Vitis vinifera VIT_09s0002g02500 – Ubiquitin carboxyl-terminal hydrolase [D7U032]

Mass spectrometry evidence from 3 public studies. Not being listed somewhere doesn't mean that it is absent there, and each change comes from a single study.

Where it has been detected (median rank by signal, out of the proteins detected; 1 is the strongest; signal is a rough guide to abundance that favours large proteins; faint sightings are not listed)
- leaf petiole (Vitis vinifera with Grapevine red blotch virus) | #1100 of 4000 (1 study)
- berry skin | #580 of 1000 (1 study)
- berry skin (Vitis vinifera with Vitis berlandieri with Vitis riparia) | #600 of 1000 (1 study)
- leaf petiole | #1400 of 3900 (1 study)
- young leaf (Vitis vinifera with Grapevine red blotch virus) | #1200 of 2400 (1 study)
- young leaf | #1300 of 2400 (1 study)
- leaf (Vitis vinifera with Grapevine red blotch virus) | #2000 of 3000 (1 study)
- leaf | #2000 of 2900 (1 study)

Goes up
- post-veraison vs pre-veraison — berry mesocarp of Niagara Rosada grapevine — 1.8x (n=3)